## Whole-tissue proteome of sciatic nerve from adult wild-type mice (1 to 337 of 6415)

Sciatic nerves from both sides were dissected from adult wild-type mice, rinsed and analysed as whole tissue. The nerve consists of sensory and motor axons wrapped by myelinating and non-myelinating Schwann cells, enclosed in connective-tissue sheaths with blood vessels.

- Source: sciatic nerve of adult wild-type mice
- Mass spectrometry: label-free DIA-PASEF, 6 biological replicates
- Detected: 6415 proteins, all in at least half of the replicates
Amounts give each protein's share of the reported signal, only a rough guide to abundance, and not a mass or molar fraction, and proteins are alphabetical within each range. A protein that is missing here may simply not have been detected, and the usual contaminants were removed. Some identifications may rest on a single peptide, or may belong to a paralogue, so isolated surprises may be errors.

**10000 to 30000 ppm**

| gene name | name |
| --- | --- |
| Ina/Nefl/Nefm | Alpha-internexin |

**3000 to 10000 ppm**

| symbol | name |
| --- | --- |
| Actb/Actg1 | Actin, cytoplasmic 1 |
| Actbl2 | Beta-actin-like protein 2 |
| Aldoa | Fructose-bisphosphate aldolase A |
| Anxa2 | Annexin A2 |
| Anxa5 | Annexin A5 |
| Atp1a1 | Sodium/potassium-transporting ATPase subunit alpha-1 |
| Calm1/Calm2/Calm3 | Calmodulin-1 |
| Ckb | Creatine kinase B-type |
| Crmp1/Dpysl2/Dpysl3 | Dihydropyrimidinase-related protein 1 |
| Dcn | Decorin |
| Des/Ina/Nefh/… | Desmin |
| Dpysl2 | Dihydropyrimidinase-related protein 2 |
| Eef1a1/Eef1a2 | Elongation factor 1-alpha 1 |
| Gapdh | Glyceraldehyde-3-phosphate dehydrogenase |
| H1-2/H1-3/H1-4 | Histone H1.2 |
| H1-4 | Histone H1.4 |
| H2ac21 | Histone H2A type 2-B |
| H2bc4/H2bc9 | Histone H2B type 1-C/E/G |
| H3-3a/H3-5/H3c1/… | Histone H3.3 |
| H4c1 | Histone H4 |
| Ldha | L-lactate dehydrogenase A chain |
| Ldhb | L-lactate dehydrogenase B chain |
| Lum | Lumican |
| Mbp | Myelin basic protein |
| Mdh1 | Malate dehydrogenase, cytoplasmic |
| Mpz | Myelin protein P0 |
| Myh4 | Myosin-4 |
| Myl1 | Myosin light chain 1/3, skeletal muscle isoform |
| Nefh | Neurofilament heavy polypeptide |
| Nefl | Neurofilament light polypeptide |
| Nefm | Neurofilament medium polypeptide |
| Pklr/Pkm | Pyruvate kinase PKLR |
| Pkm | Pyruvate kinase PKM |
| Pmp2 | Myelin P2 protein |
| Ppia | Peptidyl-prolyl cis-trans isomerase A |
| Prph/Vim | Peripherin |
| Prx | Periaxin |
| Sfn/Ywhab/Ywhae/… | 14-3-3 protein sigma |
| Tf | Serotransferrin |
| Tpi1 | Triosephosphate isomerase |
| Tppp3 | Tubulin polymerization-promoting protein family member 3 |
| Tuba1a | Tubulin alpha-1A chain |
| Tuba4a | Tubulin alpha-4A chain |
| Tubb1/Tubb2a/Tubb2b/… | Tubulin beta-1 chain |
| Tubb2a/Tubb2b/Tubb3/… | Tubulin beta-2A chain |
| Tubb3/Tubb4a/Tubb4b/… | Tubulin beta-3 chain |
| Tubb4b | Tubulin beta-4B chain |
| Tubb5 | Tubulin beta-5 chain |
| Uchl1 | Ubiquitin carboxyl-terminal hydrolase isozyme L1 |
| Vim | Vimentin |
| Ywhag | 14-3-3 protein gamma |
| Ywhaz | 14-3-3 protein zeta/delta |

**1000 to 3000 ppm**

| gene | protein name |
| --- | --- |
| Actg1 | Actin, cytoplasmic 2 |
| Actg2 | Actin, gamma-enteric smooth muscle |
| Ahsg | Alpha-2-HS-glycoprotein |
| Akr1b1 | Aldo-keto reductase family 1 member B1 |
| Aldh1a1/Aldh1a7 | Aldehyde dehydrogenase 1A1 |
| Anxa6 | Annexin A6 |
| Apoa1 | Apolipoprotein A-I |
| Arf2 | ADP-ribosylation factor 2 |
| Arhgdia | Rho GDP-dissociation inhibitor 1 |
| Aspn | Asporin |
| Atp1a2/Atp1a3 | Sodium/potassium-transporting ATPase subunit alpha-2 |
| Atp1b1 | Sodium/potassium-transporting ATPase subunit beta-1 |
| Atp2a1/Atp2a2 | Sarcoplasmic/endoplasmic reticulum calcium ATPase 1 |
| Atp5f1a | ATP synthase F(1) complex subunit alpha, mitochondrial |
| Atp5f1b | ATP synthase F(1) complex catalytic subunit beta, mitochondrial |
| Atp5mg | ATP synthase F(0) complex subunit g, mitochondrial |
| Bcas1 | Breast carcinoma-amplified sequence 1 homolog |
| Bgn | Biglycan |
| Cadm3 | Cell adhesion molecule 3 |
| Cadm4 | Cell adhesion molecule 4 |
| Capg | Macrophage-capping protein |
| Cav1 | Caveolin-1 |
| Cavin1 | Caveolae-associated protein 1 |
| Cd9 | CD9 antigen |
| Ces1/Ces1c/Ces1d | Liver carboxylesterase 1 |
| Cfl1 | Cofilin-1 |
| Cnp | 2',3'-cyclic-nucleotide 3'-phosphodiesterase |
| Col15a1 | Collagen alpha-1(XV) chain |
| Col1a1 | Collagen alpha-1(I) chain |
| Col1a2 | Collagen alpha-2(I) chain |
| Col6a1 | Collagen alpha-1(VI) chain |
| Col6a2 | Collagen alpha-2(VI) chain |
| Cryab | Alpha-crystallin B chain |
| Csrp1 | Cysteine and glycine-rich protein 1 |
| Ddah1 | N(G),N(G)-dimethylarginine dimethylaminohydrolase 1 |
| Dpt | Dermatopontin |
| Dpysl3 | Dihydropyrimidinase-related protein 3 |
| Ehd2 | EH domain-containing protein 2 |
| Eno1/Eno2/Eno3 | Alpha-enolase |
| Eno3 | Beta-enolase |
| Epb41l2 | Band 4.1-like protein 2 |
| Fabp4 | Fatty acid-binding protein, adipocyte |
| Fkbp1a | Peptidyl-prolyl cis-trans isomerase FKBP1A |
| Gdi1/Gdi2 | Rab GDP dissociation inhibitor alpha |
| Gnai2 | Guanine nucleotide-binding protein G(i) subunit alpha-2 |
| Gnao1 | Guanine nucleotide-binding protein G(o) subunit alpha |
| Got1 | Aspartate aminotransferase, cytoplasmic |
| Gsn | Gelsolin |
| H1-0 | Histone H1.0 |
| H1-1/H1-2/H1-3/… | Histone H1.1 |
| H1-5 | Histone H1.5 |
| H2ac20/Hist2h2aa1 | Histone H2A type 2-C |
| Hbb-b1 | Hemoglobin subunit beta-1 |
| Hint1 | Adenosine 5'-monophosphoramidase HINT1 |
| Hnrnpu | Heterogeneous nuclear ribonucleoprotein U |
| Hpx | Hemopexin |
| Hsp90aa1/Hsp90ab1 | Heat shock protein HSP 90-alpha |
| Hsp90ab1 | Heat shock protein HSP 90-beta |
| Hspa2/Hspa8 | Heat shock-related 70 kDa protein 2 |
| Hspa8 | Heat shock cognate 71 kDa protein |
| Hspb1 | Heat shock protein beta-1 |
| Hspg2 | Basement membrane-specific heparan sulfate proteoglycan core protein |
| Lama2 | Laminin subunit alpha-2 |
| Lamb1 | Laminin subunit beta-1 |
| Lamb2 | Laminin subunit beta-2 |
| Lamc1 | Laminin subunit gamma-1 |
| Lgals1 | Galectin-1 |
| Lmna | Prelamin-A/C |
| Map1b | Microtubule-associated protein 1B |
| Map4 | Microtubule-associated protein 4 |
| Mdh2 | Malate dehydrogenase, mitochondrial |
| Msn | Moesin |
| Myh1/Myh4/Myh8 | Myosin-1 |
| Myh7 | Myosin-7 |
| Myl6/Myl6b | Myosin light polypeptide 6 |
| Mylpf |  |
| Ndrg1 | Protein NDRG1 |
| Nid1 | Nidogen-1 |
| Nme1/Nme2 | Nucleoside diphosphate kinase A |
| Ogn | Mimecan |
| Park7 | Parkinson disease protein 7 homolog |
| Pdia3 | Protein disulfide-isomerase A3 |
| Pebp1 | Phosphatidylethanolamine-binding protein 1 |
| Pfn2 | Profilin-2 |
| Pgam1 | Phosphoglycerate mutase 1 |
| Pgk1 | Phosphoglycerate kinase 1 |
| Prdx1 | Peroxiredoxin-1 |
| Prdx2 | Peroxiredoxin-2 |
| Prelp | Prolargin |
| Pygb | Glycogen phosphorylase, brain form |
| Pygm | Glycogen phosphorylase, muscle form |
| Rap1a/Rap1b | Ras-related protein Rap-1A |
| Rhoa/Rhoc | Transforming protein RhoA |
| Rps27a | Ubiquitin-ribosomal protein eS31 fusion protein |
| S100a6 | Protein S100-A6 |
| Septin2 | Septin-2 |
| Serpina1b/Serpina1d/Serpina1e | Alpha-1-antitrypsin 1-2 |
| Serpina1d | Alpha-1-antitrypsin 1-4 |
| Serpina3c/Serpina3f/Serpina3k/… | Serine protease inhibitor A3C |
| Serpina3k | Serine protease inhibitor A3K |
| Serpinb6 | Serpin B6 |
| Slc25a3 | Solute carrier family 25 member 3 |
| Slc25a4/Slc25a5 | ADP/ATP translocase 1 |
| Sncb/Sncg | Beta-synuclein |
| Sncg | Gamma-synuclein |
| Sod1 | Superoxide dismutase [Cu-Zn] |
| Sptan1 | Spectrin alpha chain, non-erythrocytic 1 |
| Sptbn1 | Spectrin beta chain, non-erythrocytic 1 |
| Tkt | Transketolase |
| Tnnc2 | Troponin C, skeletal muscle |
| Tpm1/Tpm2/Tpm3 | Tropomyosin alpha-1 chain |
| Trap1 | Heat shock protein 75 kDa, mitochondrial |
| Ttr | Transthyretin |
| Tuba8 | Tubulin alpha-8 chain |
| Tubb4a/Tubb4b | Tubulin beta-4A chain |
| Txn | Thioredoxin |
| Vat1 | Synaptic vesicle membrane protein VAT-1 homolog |
| Vat1l | Synaptic vesicle membrane protein VAT-1 homolog-like |
| Ywhae | 14-3-3 protein epsilon |

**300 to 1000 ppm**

| gene | name |
| --- | --- |
| Acaa2 | 3-ketoacyl-CoA thiolase, mitochondrial |
| Acat1 | Acetyl-CoA acetyltransferase, mitochondrial |
| Acly | ATP-citrate synthase |
| Aco2 | Aconitate hydratase, mitochondrial |
| Acot7 | Cytosolic acyl coenzyme A thioester hydrolase |
| Actn1/Actn4 | Alpha-actinin-1 |
| Actn3 | Alpha-actinin-3 |
| Actn4 | Alpha-actinin-4 |
| Agpat4 | 1-acyl-sn-glycerol-3-phosphate acyltransferase delta |
| Ahcy | Adenosylhomocysteinase |
| Ak1 | Adenylate kinase isoenzyme 1 |
| Akr1a1 | Aldo-keto reductase family 1 member A1 |
| Aldh2 | Aldehyde dehydrogenase, mitochondrial |
| Anxa1 | Annexin A1 |
| Anxa3 | Annexin A3 |
| Atp5f1d | ATP synthase F(1) complex subunit delta, mitochondrial |
| Atp6v1a | V-type proton ATPase catalytic subunit A |
| Bcam | Basal cell adhesion molecule |
| Bsg | Basigin |
| C5 | Complement C5 |
| Calr | Calreticulin |
| Camk2a/Camk2b/Camk2d/… | Calcium/calmodulin-dependent protein kinase type II subunit alpha |
| Canx | Calnexin |
| Cap1 | Adenylyl cyclase-associated protein 1 |
| Capns1 | Calpain small subunit 1 |
| Ces1c | Carboxylesterase 1C |
| Clic1 | Chloride intracellular channel protein 1 |
| Cltc | Clathrin heavy chain 1 |
| Cndp2 | Cytosolic non-specific dipeptidase |
| Cntf | Ciliary neurotrophic factor |
| Col4a2 | Collagen alpha-2(IV) chain |
| Col5a2 | Collagen alpha-2(V) chain |
| Col6a5 | Collagen alpha-5(VI) chain |
| Cox6c | Cytochrome c oxidase subunit 6C |
| Crip2 | Cysteine-rich protein 2 |
| Cs | Citrate synthase, mitochondrial |
| Ctsd | Cathepsin D |
| Cyb5r3 | NADH-cytochrome b5 reductase 3 |
| Ddah2 | Putative hydrolase DDAH2 |
| Ddt | D-dopachrome decarboxylase |
| Dlat | Dihydrolipoyllysine-residue acetyltransferase component of pyruvate dehydrogenase complex, mitochondrial |
| Dld | Dihydrolipoyl dehydrogenase, mitochondrial |
| Dmd | Dystrophin |
| Dock1/Dock5 | Dedicator of cytokinesis protein 1 |
| Dpysl5 | Dihydropyrimidinase-related protein 5 |
| Drp2 | Dystrophin-related protein 2 |
| Ehd1/Ehd3 | EH domain-containing protein 1 |
| Eif5a | Eukaryotic translation initiation factor 5A-1 |
| Eno2 | Gamma-enolase |
| Entpd2 | Ectonucleoside triphosphate diphosphohydrolase 2 |
| Epb41l3 | Band 4.1-like protein 3 |
| Etfa | Electron transfer flavoprotein subunit alpha, mitochondrial |
| Ezr/Msn/Rdx | Ezrin |
| Fabp3 | Fatty acid-binding protein, heart |
| Fabp5 | Fatty acid-binding protein 5 |
| Fasn | Fatty acid synthase |
| Fbn1 | Fibrillin-1 |
| Fhl1 | Four and a half LIM domains protein 1 |
| Fscn1 | Fascin |
| Fth1 | Ferritin heavy chain |
| Ftl1 | Ferritin light chain 1 |
| Gdi2 | Rab GDP dissociation inhibitor beta |
| Glod4 | Glyoxalase domain-containing protein 4 |
| Glud1 | Glutamate dehydrogenase 1, mitochondrial |
| Gmfb | Glia maturation factor beta |
| Gnaq | Guanine nucleotide-binding protein G(q) subunit alpha |
| Gnb1 | Guanine nucleotide-binding protein G(I)/G(S)/G(T) subunit beta-1 |
| Got2 | Aspartate aminotransferase, mitochondrial |
| Gpd1 | Glycerol-3-phosphate dehydrogenase [NAD(+)], cytoplasmic |
| Gpi | Glucose-6-phosphate isomerase |
| Gstm1 | Glutathione S-transferase Mu 1 |
| Gstp1 | Glutathione S-transferase P 1 |
| Hnrnpa2b1 | Heterogeneous nuclear ribonucleoproteins A2/B1 |
| Hnrnpa3 | Heterogeneous nuclear ribonucleoprotein A3 |
| Hsp90b1 | Endoplasmin |
| Hspa12a | Heat shock 70 kDa protein 12A |
| Hspa5 | Endoplasmic reticulum chaperone BiP |
| Hspd1 | 60 kDa heat shock protein, mitochondrial |
| Hspe1 | 10 kDa heat shock protein, mitochondrial |
| Idh3a | Isocitrate dehydrogenase [NAD] subunit alpha, mitochondrial |
| Igh-3 |  |
| Immt | MICOS complex subunit Mic60 |
| Itga6 | Integrin alpha-6 |
| Itgb1 | Integrin beta-1 |
| Itgb4 | Integrin beta-4 |
| Jam3 | Junctional adhesion molecule C |
| Kng1 | Kininogen-1 |
| Lama4 | Laminin subunit alpha-4 |
| Lcp1/Pls3 | Plastin-2 |
| Lxn | Latexin |
| Macroh2a1/Macroh2a2 | Core histone macro-H2A.1 |
| Mag | Myelin-associated glycoprotein |
| Map6 | Microtubule-associated protein 6 |
| Mapk3 | Mitogen-activated protein kinase 3 |
| Marcks | Myristoylated alanine-rich C-kinase substrate |
| Mug1 | Murinoglobulin-1 |
| Mybpc2 | Myosin-binding protein C, fast-type |
| Myh11/Myh9 | Myosin-11 |
| Myh9 | Myosin-9 |
| Myl12b/Myl9 | Myosin regulatory light chain 12B |
| Myo1c | Unconventional myosin-Ic |
| Nid2 | Nidogen-2 |
| Nsf | Vesicle-fusing ATPase |
| Pdha1 | Pyruvate dehydrogenase E1 component subunit alpha, somatic form, mitochondrial |
| Pdhb | Pyruvate dehydrogenase E1 component subunit beta, mitochondrial |
| Pfkm | ATP-dependent 6-phosphofructokinase, muscle type |
| Pfn1 | Profilin-1 |
| Pgam2 | Phosphoglycerate mutase 2 |
| Pgm1 | Phosphoglucomutase-1 |
| Phgdh | D-3-phosphoglycerate dehydrogenase |
| Plec | Plectin |
| Plp1 | Myelin proteolipid protein |
| Postn | Periostin |
| Ppp2r1a | Serine/threonine-protein phosphatase 2A 65 kDa regulatory subunit A alpha isoform |
| Prdx5 | Peroxiredoxin-5, mitochondrial |
| Prdx6 | Peroxiredoxin-6 |
| Ptma | Prothymosin alpha |
| Ptms | Parathymosin |
| Rab11b | Ras-related protein Rab-11B |
| Rab15 | Ras-related protein Rab-15 |
| Rab1A |  |
| Rac1 | Ras-related C3 botulinum toxin substrate 1 |
| Rala/Ralb | Ras-related protein Ral-A |
| Ran | GTP-binding nuclear protein Ran |
| Rap1gds1 | Rap1 GTPase-GDP dissociation stimulator 1 |
| Rpl23a | Large ribosomal subunit protein uL23 |
| Rpsa | Small ribosomal subunit protein uS2 |
| Rrbp1 | Ribosome-binding protein 1 |
| Rtn4 | Reticulon-4 |
| S100a10 | Protein S100-A10 |
| Sbspon | Somatomedin-B and thrombospondin type-1 domain-containing protein |
| Serpina1e | Alpha-1-antitrypsin 1-5 |
| Serpinh1 | Serpin H1 |
| Sh3bgrl3 | SH3 domain-binding glutamic acid-rich-like protein 3 |
| Slc25a5 | ADP/ATP translocase 2 |
| Slc2a1 | Solute carrier family 2, facilitated glucose transporter member 1 |
| Sod2 | Superoxide dismutase [Mn], mitochondrial |
| Sri | Sorcin |
| St6galnac1 | Alpha-N-acetylgalactosaminide alpha-2,6-sialyltransferase 1 |
| Stmn1 | Stathmin |
| Stxbp1 | Syntaxin-binding protein 1 |
| Stxbp6 | Syntaxin-binding protein 6 |
| Taldo1 | Transaldolase |
| Tmc7 | Transmembrane channel-like protein 7 |
| Tnnt3 | Troponin T, fast skeletal muscle |
| Tpm2 | Tropomyosin beta chain |
| Tpm3 | Tropomyosin alpha-3 chain |
| Tpm4 | Tropomyosin alpha-4 chain |
| Ttn | Titin |
| Tubb2b | Tubulin beta-2B chain |
| Uba1 | Ubiquitin-like modifier-activating enzyme 1 |
| Ube2n | Ubiquitin-conjugating enzyme E2 N |
| Uggt1 | UDP-glucose:glycoprotein glucosyltransferase 1 |
| Uqcrc1 | Cytochrome b-c1 complex subunit 1, mitochondrial |
| Uqcrc2 | Cytochrome b-c1 complex subunit 2, mitochondrial |
| Vcl | Vinculin |
| Vcp | Transitional endoplasmic reticulum ATPase |
| Vdac1 | Non-selective voltage-gated ion channel VDAC1 |
| Vdac2 | Non-selective voltage-gated ion channel VDAC2 |
| Vsnl1 | Visinin-like protein 1 |
| Vwa1 | von Willebrand factor A domain-containing protein 1 |
| Vwa5a | von Willebrand factor A domain-containing protein 5A |
| Ywhab/Ywhag | 14-3-3 protein beta/alpha |
| Ywhah | 14-3-3 protein eta |
| Ywhaq | 14-3-3 protein theta |

Schwann cell myelin proteins (Mpz, Prx, Pmp2, Mbp) and axonal neurofilaments and peripherin dominate. Decorin and lumican come from the connective-tissue sheaths, while transferrin reflects blood.